HP1b, FI06908p in Drosophila melanogaster [Q9W396]

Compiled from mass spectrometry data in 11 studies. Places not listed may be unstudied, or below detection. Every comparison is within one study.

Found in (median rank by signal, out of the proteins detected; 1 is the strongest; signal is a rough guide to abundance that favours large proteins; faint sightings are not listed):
S2R+ cells — no. 1200 of 4200 (1 study)
head — no. 2500 of 5300 (3 studies, 2400 to 3000)
prepupa — no. 4200 of 6900 (1 study)

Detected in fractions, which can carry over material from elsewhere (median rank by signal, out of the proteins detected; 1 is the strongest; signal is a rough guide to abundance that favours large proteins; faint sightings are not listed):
embryo, nucleus — no. 590 of 3600 (1 study)
Kc167 cells, nucleus — no. 630 of 3600 (1 study)
L2-4 cells, final pellet — no. 650 of 3300 (1 study)
L2-4 cells, chromatin — no. 730 of 3400 (1 study)
L2-4 cells, soluble nuclear extract — no. 880 of 3800 (1 study)

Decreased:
dissected guts of adult male Drosophila melanogaster; P. entomophila infection (16 h) vs uninfected: 1.6-fold (n=5)
dissected guts of adult female Drosophila melanogaster; P. entomophila infection (16 h) vs uninfected: 1.6-fold (n=5)

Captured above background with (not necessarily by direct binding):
anti-FLAG pull-downs from Drosophila melanogaster S2 cells; Flag-Blanks pull-down vs untagged parental cells: quantified only in Flag-Blanks (n=3)
nuclear extracts of Drosophila S2 cells; hangover-GFP anti-GFP IP vs untagged control anti-GFP IP: 14-fold (n=3)